**TG 16:0_44:6**

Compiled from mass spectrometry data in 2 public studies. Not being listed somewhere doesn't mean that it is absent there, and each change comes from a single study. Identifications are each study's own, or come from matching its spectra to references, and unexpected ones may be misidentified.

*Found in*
liver tumor (Mus musculus) — 1 study

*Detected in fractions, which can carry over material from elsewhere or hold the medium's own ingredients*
SH-SY5Y cells, endolysosomes (Homo sapiens) — 1 study

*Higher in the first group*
high fat diet vs control diet, both PBS injected — liver of adult male C57BL/6N mice — 11x (n=4)
tumor vs adjacent liver, high fat diet with diethylnitrosamine — hepatocellular carcinoma tumor tissue of adult male C57BL/6N mice vs liver of adult male C57BL/6N mice — 5.5x (n=4)